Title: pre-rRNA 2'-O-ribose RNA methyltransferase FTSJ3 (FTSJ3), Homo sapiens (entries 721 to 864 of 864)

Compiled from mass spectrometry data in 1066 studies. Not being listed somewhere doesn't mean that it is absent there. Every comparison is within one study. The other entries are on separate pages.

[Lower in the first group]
- orthochromatic stage vs polychromatophilic stage [FACS-sorted erythroid cells from in vitro differentiation of human CD34+ hematopoietic stem and progenitor cells]: 1.5x (n=4)
- HSV-1 infection 48 h vs 0 h [human gingival fibroblasts cultured in vitro]: 1.6x (n=3)
- CSC-enriched spheroids in serum-free 3D culture vs adherent parental cells in serum-containing medium [human HCT116 colorectal cancer cells]: 1.6x (n=3)
- chronic heat stress 39 °C for 4 days vs 37 °C, Hsp90α knockout [human HEK293T cells]: 2x (n=3)
- chronic heat stress 39 °C for 4 days vs 37 °C, Hsp90β knockout [human HEK293T cells]: 1.8x (n=3)
- cysteine-free medium vs complete medium (24 h) [human HEK293T cells]: 2x (n=4)
- MG132 vs DMSO in cysteine-free medium [human HEK293T cells]: 2.1x (n=4)
- 14 days on 2D polystyrene vs day 0 [CD34-positive hematopoietic stem cells from mobilized peripheral blood of healthy donors, expanded in vitro]: 1.5x (n=4)
- 14 days on 3D PDMS scaffolds vs day 0 [CD34-positive hematopoietic stem cells from mobilized peripheral blood of healthy donors, expanded in vitro]: 1.5x (n=4)
- day 12 of hepatogenic differentiation vs day 0 undifferentiated [human induced pluripotent stem cells undergoing hepatogenic differentiation]: 2.8x (n=4)
- day 12 of HC3X differentiation vs day 0 undifferentiated [human induced pluripotent stem cells undergoing hepatogenic differentiation]: 3.3x (n=4)
- day 20 of HC3X differentiation vs day 0 undifferentiated [human induced pluripotent stem cells undergoing hepatogenic differentiation]: 3.6x (n=4)
- MVA infection (12 h) vs mock-infected [human HFFF-TERT telomerase-immortalised foreskin fibroblasts]: 1.4x (n=2)
- MVA infection (18 h) vs mock-infected [human HFFF-TERT telomerase-immortalised foreskin fibroblasts]: 1.6x (n=2)
- ionizing radiation-induced senescence vs proliferating cells [human hTERT RPE-1 retinal pigment epithelial cells]: 1.8x (n=4)
- SARS-CoV infection (48 h) vs mock [human Huh7 hepatoma cells]: 1.3x (n=3)
- day 7 vs day 0 of differentiation [human imBMEP-A immortalized bone marrow erythroid progenitor cells]: 4.9x (n=8)
- induced hepatocytes vs iPSCs, both control [induced hepatocytes differentiated from human iPSCs in culture vs human induced pluripotent stem cells]: 1.7x (n=5)
- differentiation time point 10 vs time point 1 [human iPSC-derived NGN2-induced glutamatergic neurons]: 3x (n=2)
- day 1 vs day 0 of neuronal differentiation [H9 human embryonic stem cells differentiating into induced neurons by NGN2 induction]: 1.7x (n=2)
- day 2 vs day 0 of neuronal differentiation [H9 human embryonic stem cells differentiating into induced neurons by NGN2 induction]: 2.4x (n=2)
- day 4 vs day 0 of neuronal differentiation [H9 human embryonic stem cells differentiating into induced neurons by NGN2 induction]: 2.3x (n=2)
- day 6 vs day 0 of neuronal differentiation [H9 human embryonic stem cells differentiating into induced neurons by NGN2 induction]: 2.2x (n=2); this study has 3 more such comparisons
- day 7 of neuronal induction vs undifferentiated iPSCs [human iPSC-derived cells carrying doxycycline-inducible NGN2, cultured feeder-free]: 3.4x (n=3)
- day 14 of neuronal induction vs undifferentiated iPSCs [human iPSC-derived cells carrying doxycycline-inducible NGN2, cultured feeder-free]: 4.1x (n=3)
- day 60 vs day 5 of maturation, wild type [human iPSC-derived cardiomyocytes]: 5.2x (n=3)
- day 60 vs day 5 of maturation, cTnC D65A mutant [human iPSC-derived cardiomyocytes]: 6.4x (n=3)
- iPSC-derived endothelial cells (day 21) vs undifferentiated iPSCs [human iPSC-derived endothelial cells vs human induced pluripotent stem cells]: 3.8x (n=3)
- day 17 of differentiation vs day 0 [human induced pluripotent stem cells differentiated into keratinocytes in culture]: 2.7x (n=5)
- day 7 of neuronal differentiation vs undifferentiated iPSCs [human KOLF2.1J iPSCs differentiated into neurons in culture]: 1.5x (n=5)
- day 10 of neuronal differentiation vs undifferentiated iPSCs [human KOLF2.1J iPSCs differentiated into neurons in culture]: 1.6x (n=5)
- day 14 of neuronal differentiation vs undifferentiated iPSCs [human KOLF2.1J iPSCs differentiated into neurons in culture]: 1.5x (n=5)
- day 3 vs day 0 of doxycycline-induced NGN3 differentiation [human NGN3-inducible iPSC-derived neurons (NGN3m line) differentiated in culture]: 1.8x (n=3)
- HSV-1 (MOI 0.1, 5 days) vs mock infection [human iPSC-derived (KOLF2.1J) neurons differentiated for 21 days]: 1.5x (n=3)
- HSV-1 (MOI 1, 5 days) vs mock infection [human iPSC-derived (KOLF2.1J) neurons differentiated for 21 days]: 1.5x (n=3)
- MYLIP knockdown vs non-targeting control [lysosomes isolated by Lyso-IP from human K562 CRISPRi cells (total lysosomal extract)]: 1.8x (n=3)
- ATP6V1E1 knockdown vs non-targeting control [lysosomes isolated by Lyso-IP from human K562 CRISPRi cells (total lysosomal extract)]: 4.4x (n=3)
- hepatocellular carcinoma vs intrahepatic cholangiocarcinoma on normal liver [fresh-frozen tumour tissue from patients with liver or bile duct cancers]: 3x (n=6)
- day 15 of differentiation vs day 0, wild type [human LUHMES cells differentiated towards neurons in culture]: 3.5x (n=3)
- long-term estrogen-deprived (LTED) vs parental, both serum-starved and unstimulated [human MCF7 breast cancer cells]: 1.5x (n=3)
- long-term estrogen-deprived (LTED) cells in their own estrogen-free medium vs parental cells in normal medium [human MCF7 breast cancer cells]: 1.6x (n=3)
- long-term estrogen deprivation vs parental regular medium [human MCF7 breast cancer cells]: 1.7x (n=3)
- palbociclib (7 days) vs DMSO, in serum-containing medium [human MDA-MB-231 breast cancer cells]: 2x (n=2)
- palbociclib (7 days) vs DMSO, serum-free medium for the last 24 h [human MDA-MB-231 breast cancer cells]: 1.7x (n=3)
- actinomycin D (18 h) vs untreated [human MDA-MB-231 breast cancer cells]: 1.5x (n=5)
- radioresistant vs parental (radiosensitive) [human MDA-MB-231 triple-negative breast cancer cells]: 2.1x (n=3)
- day 21 neural stem cells vs day 0 iPSCs [3D neural stem cell spheroids derived from human SBAD2 iPSCs by neural induction vs human SBAD2 induced pluripotent stem cells]: 2.7x (n=5)
- wheldone (1 µM, 24 h) vs DMSO [human OV231 ovarian cancer cells]: 1.6x (n=3)
- wheldone (1 µM, 24 h) vs DMSO [human OVCAR3 ovarian cancer cells]: 1.6x (n=3)
- 5 uM brequinar (7 days) vs DMSO [human PaTu-8902 pancreatic cancer cells]: 2x (n=3)
- day 3 vs day 0 of neuronal induction, 2D culture [human ReNcell neural stem cells differentiated into neurons]: 1.3x (n=2)
- day 8 vs day 0 of neuronal induction, 2D culture [human ReNcell neural stem cells differentiated into neurons]: 1.8x (n=2)
- day 18 vs day 0 of neuronal induction, 2D culture [human ReNcell neural stem cells differentiated into neurons]: 1.9x (n=2)
- day 3 vs day 0 of neuronal induction, 3D culture [human ReNcell neural stem cells differentiated into neurons]: 1.5x (n=2)
- day 8 vs day 0 of neuronal induction, 3D culture [human ReNcell neural stem cells differentiated into neurons]: 1.4x (n=2)
- 6 h recovery vs no recovery after 1.75 mM formaldehyde, wild type [DNA-cross-linked proteins purified (PxP) from human RPE1 cells]: 3.9x (n=3)
- 10 µM TBBPS vs DMSO (8 days) [in vitro differentiated human SGBS adipocytes]: 1.7x (n=4)
- 10 µM TCBPS vs DMSO (8 days) [in vitro differentiated human SGBS adipocytes]: 1.5x (n=4)
- differentiated vs undifferentiated, wild type [human SH-SY5Y neuroblastoma cells]: 1.5x (n=3)
- retinoic acid in 10% FBS for 6 days vs undifferentiated [human SH-SY5Y neuroblastoma cells]: 1.6x (n=3)
- retinoic acid in 3% FBS for 6 days vs undifferentiated [human SH-SY5Y neuroblastoma cells]: 1.7x (n=3)
- retinoic acid then retinoic acid plus TPA in 3% FBS for 6 days vs undifferentiated [human SH-SY5Y neuroblastoma cells]: 1.7x (n=3)
- oxaliplatin vs untreated, both with scramble siRNA [human SW620 colorectal cancer cells]: 12x (n=3)
- oxaliplatin vs untreated, both with OGT knockdown [human SW620 colorectal cancer cells]: 5.6x (n=3)
- DON plus prostratin vs untreated [human U1 promonocytic cells latently infected with HIV-1]: 1.3x (n=3)
- DON vs untreated [human U937 promonocytic cells]: 1.5x (n=3)
- DON plus prostratin vs untreated [human U937 promonocytic cells]: 1.5x (n=3)
- aging vs control [human WI-38 fibroblast cells]: 1.8x

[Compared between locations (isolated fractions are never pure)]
- embryonal carcinoma cells vs foreskin fibroblasts [Homo sapiens]: 2.3x higher (n=3)
- nucleus vs cytosol, resting cells [Homo sapiens CD4+ T cells]: 6.2x higher (n=3)
- nucleus vs cytoplasm in mock-infected cells [Homo sapiens cultured cells]: 130x higher (n=4)
- FOXJ1-positive vs FOXJ1-negative epithelium [laser-microdissected epithelial cells from human fallopian tube lesions and high-grade serous carcinoma]: 1.7x lower (n=25)
- fibroblasts vs embryonic stem cells [Homo sapiens]: 1.6x lower (n=3)
- fibroblasts vs iPSCs [Homo sapiens]: 1.6x lower (n=3)
- foreskin fibroblasts vs H9 embryonic stem cells [Homo sapiens]: 1.3x lower (n=3)
- foreskin fibroblasts vs HS980 embryonic stem cells [Homo sapiens]: 1.4x lower (n=3)
- HCT116 vs HCT15 cells, both with BSA vehicle [Homo sapiens]: 2.1x higher (n=6)
- nuclear fraction vs cytoplasmic fraction [Homo sapiens HEK293F cells]: 21x higher (n=4)
- microsomes vs cell lysate [human HEK293T cells expressing cleavable epitope-tagged REEP5]: 3.6x higher (n=3)
- microsomes vs cell lysate [human HEK293T cells expressing cleavable epitope-tagged SEC61b]: 3.1x higher (n=3)
- HepG2 cells vs PH5CH hepatocytes [Homo sapiens]: 1.8x higher (n=3)
- HLE cells vs PH5CH hepatocytes [Homo sapiens]: 2x higher (n=3)
- HUVECs vs iPSCs [Homo sapiens]: 4.3x lower (n=3)
- KURAMOCHI vs OVSAHO cells [Homo sapiens]: 2.8x lower (n=6)
- KURAMOCHI vs NIHOVCAR3 cells [Homo sapiens]: 3.1x lower (n=6)
- KURAMOCHI vs CAOV3 cells [Homo sapiens]: 3.3x lower (n=6)
- nucleus vs whole cell input [human neural stem cells]: 2.2x higher (n=4)
- nucleus vs cytosol [human neural stem cells]: 2.8x higher (n=4)
- hSYN1::dTomato+ neurons vs SOX2::EGFP+ progenitors at day 40 [Homo sapiens]: 1.9x lower (n=3)
- SCC-25 cells vs HSC-6 cells [Homo sapiens]: 1.8x lower (n=3)
- small membrane-bound remnants vs cell lysate [human SW620 colorectal cancer cells]: quantified only in SW620 lysate (n=3)

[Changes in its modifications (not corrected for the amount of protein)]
- K214 acetylation (Q8IY81): HDAC3 knockout with catalytically inactive HDAC3 vs wild type [human HAP1 cells]: 1.5x higher (n=3)
- K233 acetylation (Q8IY81): HDAC3 knockout with catalytically inactive HDAC3 vs wild type [human HAP1 cells]: 1.7x higher (n=3)
- K233 acetylation (Q8IY81): KANSL2 knockout vs wild type [human JJN3 multiple myeloma cells]: 1.4x higher (n=4)
- K31 acetylation (Q8IY81): HDAC3 knockout with catalytically inactive HDAC3 vs wild type [human HAP1 cells]: 1.7x higher (n=3)
- K44 acetylation (Q8IY81): HDAC3 knockout with catalytically inactive HDAC3 vs wild type [human HAP1 cells]: 1.5x higher (n=3)
- S335 phosphorylation (Q8IY81): MRTX1257 (72 h) vs DMSO [human NCI-H358 lung cancer cells]: 1.8x higher (n=4)
- S335 and/or S336 phosphorylation (Q8IY81): okadaic acid vs untreated [human retinal pigment epithelial cells]: 1.6x lower (n=3)
- S335 and/or S336 phosphorylation (Q8IY81): LB-100 (4 µM, 12 h) vs untreated [human SW-480 colorectal adenocarcinoma cells]: 2.1x lower (n=4)
- S336 phosphorylation (Q8IY81): MRTX1257 (24 h) vs DMSO [human SW837 colorectal cancer cells]: 2.5x higher (n=4)
- S336 phosphorylation (Q8IY81): MRTX1257 (72 h) vs DMSO [human SW837 colorectal cancer cells]: 2.3x higher (n=4)
- S584 phosphorylation (Q8IY81): 30 min anti-IgM stimulation vs unstimulated, both with DMSO solvent [human BL-2 Burkitt lymphoma cells]: 1.4x higher (n=2)
- S584 phosphorylation (Q8IY81): 10% serum (10 min) vs untreated [human cardiac myocytes (HCM) in culture]: 1.9x higher (n=4)
- S584 phosphorylation (Q8IY81): DYRK1A(WT)-SFB overexpression vs parental [human RPE-1 retinal pigment epithelial cells]: 1.8x higher (n=4)
- S584 phosphorylation (Q8IY81): 4 days vs 0 min of differentiation [human pluripotent stem cells differentiating into cerebral organoids]: 1.6x lower (n=4)
- S584 phosphorylation (Q8IY81): 8 days vs 0 min of differentiation [human pluripotent stem cells differentiating into cerebral organoids]: 1.6x lower (n=4)
- S598 phosphorylation (Q8IY81): cisplatin for 24 h vs untreated, V5-CT45 cells [human OVCAR5 ovarian cancer cells]: 2.4x higher (n=4)
- S599 phosphorylation (Q8IY81): 30 min anti-IgM stimulation vs unstimulated, both with DMSO solvent [human BL-2 Burkitt lymphoma cells]: 1.4x lower (n=2)
- S599 phosphorylation (Q8IY81): LB-100 (4 µM, 12 h) vs untreated [human SW-480 colorectal adenocarcinoma cells]: 2.8x higher (n=4)
- S599 phosphorylation (Q8IY81): hypoxia and glucose deprivation vs normoxia and glucose-replete [human T24 bladder cancer cells]: 2.4x higher (n=3)
- S644 phosphorylation (Q8IY81): cisplatin for 24 h vs untreated, V5 control cells [human OVCAR5 ovarian cancer cells]: 2.5x lower (n=4)
- S644 phosphorylation (Q8IY81): USP7 inhibitor (4 h) vs untreated [human retinal pigment epithelial cells]: 1.6x higher (n=2)
- S644 phosphorylation (Q8IY81): okadaic acid vs untreated [human retinal pigment epithelial cells]: 1.4x lower (n=3)
- S676 phosphorylation (Q8IY81): 30 min anti-IgM stimulation vs unstimulated, both with DMSO solvent [human BL-2 Burkitt lymphoma cells]: 2.9x lower (n=2)
- S676 phosphorylation (Q8IY81): vvDD-IL2 vaccinia virus infection vs mock [human PANC-1 pancreatic carcinoma cells]: 1.9x lower (n=4)
- S676 phosphorylation (Q8IY81): 10 µM ALGERNON (72 h) vs untreated [human U251 glioblastoma cells]: 2.4x higher (n=4)
- S677 phosphorylation (Q8IY81): Salmonella infection (30 min) vs uninfected [human HCT116 cells]: 1.9x lower (n=3)
- S677 phosphorylation (Q8IY81): Salmonella infection (2 h) vs uninfected [human HCT116 cells]: 2.1x lower (n=3)
- S677 phosphorylation (Q8IY81): 10 µM ALGERNON (72 h) vs untreated [human U251 glioblastoma cells]: 2.2x higher (n=4)
- S688 phosphorylation (Q8IY81): cisplatin for 24 h vs untreated, V5-CT45 cells [human OVCAR5 ovarian cancer cells]: 1.9x lower (n=4)
- S688 phosphorylation (Q8IY81): copanlisib (24 h) vs vehicle control (24 h) [human pancreatic ductal adenocarcinoma cells]: 1.8x lower (n=3)
- S688 phosphorylation (Q8IY81): copanlisib plus subasumstat (24 h) vs vehicle control (24 h) [human pancreatic ductal adenocarcinoma cells]: 1.9x lower (n=3)
- S688 phosphorylation (Q8IY81): 4 days vs 0 min of differentiation [human pluripotent stem cells differentiating into cerebral organoids]: 1.4x lower (n=4)
- S688 phosphorylation (Q8IY81): 8 days vs 0 min of differentiation [human pluripotent stem cells differentiating into cerebral organoids]: 1.5x lower (n=4)
- S688 phosphorylation (Q8IY81): LB-100 (4 µM, 12 h) vs untreated [human SW-480 colorectal adenocarcinoma cells]: 3.2x higher (n=4)
- S688 phosphorylation (Q8IY81): 10 µM ALGERNON (72 h) vs untreated [human U251 glioblastoma cells]: 2x higher (n=4)
- S688 phosphorylation (Q8IY81): ionizing irradiation vs untreated, urea lysis [human U2OS osteosarcoma cells]: 3.3x lower (n=3)
- S688 phosphorylation (Q8IY81): ionizing irradiation vs untreated, RNA-Bee lysis [human U2OS osteosarcoma cells]: 2.8x lower (n=3)
- T573 phosphorylation (Q8IY81): 10% serum (10 min) vs untreated [human cardiac myocytes (HCM) in culture]: 3.7x higher (n=4)
- T573 phosphorylation (Q8IY81): 10% serum (10 min) vs untreated [human DLD-1 cells]: 1.6x higher (n=4)
- T573 phosphorylation (Q8IY81): MRTX1257 (24 h) vs DMSO [human NCI-H358 lung cancer cells]: 1.6x lower (n=4)
- T573 phosphorylation (Q8IY81): 10% serum (10 min) vs untreated [human ML-1 cells]: 1.8x higher (n=4)
- T573 phosphorylation (Q8IY81): cisplatin for 24 h vs untreated, V5 control cells [human OVCAR5 ovarian cancer cells]: 1.6x lower (n=4)
- T573 phosphorylation (Q8IY81): cisplatin for 24 h vs untreated, V5-CT45 cells [human OVCAR5 ovarian cancer cells]: 2.1x lower (n=4)
- T573 phosphorylation (Q8IY81): vvDD-IL2 vaccinia virus infection vs mock [human PANC-1 pancreatic carcinoma cells]: 1.7x lower (n=4)
- T573 phosphorylation (Q8IY81): DYRK1B-SFB overexpression (doxycycline, 36 h) vs DYRK1B control line [human RPE1 epithelial cells]: 1.4x lower (n=2)
- T573 phosphorylation (Q8IY81): DYRK1A(WT)-SFB overexpression vs parental [human RPE-1 retinal pigment epithelial cells]: 1.8x higher (n=4)
- T573 phosphorylation (Q8IY81): kinase-dead DYRK1A(K188R)-SFB vs wild-type DYRK1A-SFB overexpression [human RPE-1 retinal pigment epithelial cells]: 1.6x lower (n=4)
- T573 phosphorylation (Q8IY81): LB-100 (4 µM, 12 h) vs untreated [human SW-480 colorectal adenocarcinoma cells]: 3.1x higher (n=4)
- T573 phosphorylation (Q8IY81): MRTX1257 (72 h) vs DMSO [human SW837 colorectal cancer cells]: 1.4x lower (n=4)
- Y587 phosphorylation (Q8IY81): 10% serum (10 min) vs untreated [human HaCaT cells]: 31x lower (n=4)
- Y587 phosphorylation (Q8IY81): 4 days vs 0 min of differentiation [human pluripotent stem cells differentiating into cerebral organoids]: 1.9x lower (n=4)
- Y587 phosphorylation (Q8IY81): 8 days vs 0 min of differentiation [human pluripotent stem cells differentiating into cerebral organoids]: 2.6x lower (n=4)
- Y587 phosphorylation (Q8IY81): MRTX1257 (72 h) vs DMSO [human SW837 colorectal cancer cells]: 1.8x lower (n=4)